LUC7L2, LUC7 like 2, pre-mRNA splicing factor in Sus scrofa

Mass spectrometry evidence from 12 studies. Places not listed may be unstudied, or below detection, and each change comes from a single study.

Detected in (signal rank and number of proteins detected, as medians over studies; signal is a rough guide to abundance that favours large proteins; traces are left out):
• granulosa cells — no. 590 of 3700 (2 studies, 400 to 780)
• endometrium — no. 800 of 5100 (1 study)
• pancreas — no. 1200 of 6500 (2 studies, 1000 to 1400)
• peripheral blood mononuclear cells — no. 850 of 2800 (1 study)
• pancreatic ductal organoids — no. 1500 of 8300 (1 study)
• anterior pituitary cells — no. 2200 of 6400 (1 study)
• skeletal muscle — no. 1600 of 3000 (1 study)
• longissimus dorsi muscle — no. 2300 of 5100 (1 study)
• lung — no. 2800 of 6100 (1 study)
• pituitary gland — no. 3200 of 6400 (1 study)